== Caenorhabditis elegans C43E11.9 (60S ribosome subunit biogenesis protein NIP7 homolog) [P91154] ==

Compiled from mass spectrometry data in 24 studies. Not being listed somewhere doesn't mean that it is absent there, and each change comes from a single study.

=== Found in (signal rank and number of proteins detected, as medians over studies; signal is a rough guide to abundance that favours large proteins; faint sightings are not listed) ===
* gonad	no. 600 of 2500 (1 study)
* young adult	no. 990 of 3000 (2 studies, 560 to 1400)
* whole animal	no. 1500 of 5000 (3 studies, 1400 to 2400)
* larva	no. 1300 of 3300 (1 study)
* whole body	no. 1700 of 5100 (7 studies, 860 to 2300)
* adult worm	no. 1300 of 2100 (1 study)
* intestine	no. 1300 of 2100 (1 study)
* embryo	no. 1300 of 1900 (1 study)
* whole organism	no. 2200 of 4800 (4 studies, 1400 to 2400)
* L4 larva	no. 2000 of 3800 (2 studies, 1100 to 3000)

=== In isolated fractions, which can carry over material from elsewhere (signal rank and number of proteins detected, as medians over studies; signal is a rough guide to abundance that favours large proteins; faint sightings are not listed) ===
* whole animal, polysomes	no. 710 of 2900 (1 study)
* whole animal, insoluble fraction	no. 1100 of 3900 (1 study)
* whole-animal lysate, soluble fraction	no. 1200 of 4000 (1 study)

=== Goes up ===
* single whole aged Caenorhabditis elegans worms; mobility class C vs mobility class B: 1.8x (n=10)
* insoluble fraction of lysate from non-synchronized hsp-17 deletion Caenorhabditis elegans heated at 37 °C; added Hsp16.2 vs no added chaperone: 2.9x (n=4)
* insoluble fraction of lysate from non-synchronized hsp-17 deletion Caenorhabditis elegans heated at 37 °C; added Sip1 vs no added chaperone: 6.1x (n=4)
* whole adult Caenorhabditis elegans worms fed E. coli HT115; tif-1A RNAi vs control RNAi at adult day 12: 1.6x (n=5)
* whole adult Caenorhabditis elegans worms fed E. coli HT115; ncl-1 RNAi vs control RNAi at adult day 2: 1.8x (n=5)
* whole adult Caenorhabditis elegans worms fed E. coli HT115; ncl-1 RNAi vs control RNAi at adult day 6: 2.1x (n=5)
* whole adult Caenorhabditis elegans worms fed E. coli HT115; ncl-1 RNAi vs control RNAi at adult day 12: 2.6x (n=5)

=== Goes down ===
* soluble fraction of lysate from non-synchronized hsp-17 deletion Caenorhabditis elegans heated at 37 °C; added Hsp17 vs no added chaperone: 1.5x (n=4)
* whole adult Caenorhabditis elegans worms fed E. coli HT115; adult day 12 vs adult day 2, both control RNAi: 1.6x (n=5)

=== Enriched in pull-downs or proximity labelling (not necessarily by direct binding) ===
* anti-GFP immunoprecipitates from Caenorhabditis elegans animals; ENDU-2::EGFP pull-down vs control pull-down: quantified only in ENDU-2 IP (n=2)

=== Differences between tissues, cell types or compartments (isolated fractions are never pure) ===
* Caenorhabditis elegans; gonad vs intestine, single-worm tissue: 5.5x higher (n=6)
* Caenorhabditis elegans; gonad vs intestine, tissue pooled from five worms: 2.7x higher (n=4)
* Caenorhabditis elegans; gonad vs intestine: 13x higher (n=3)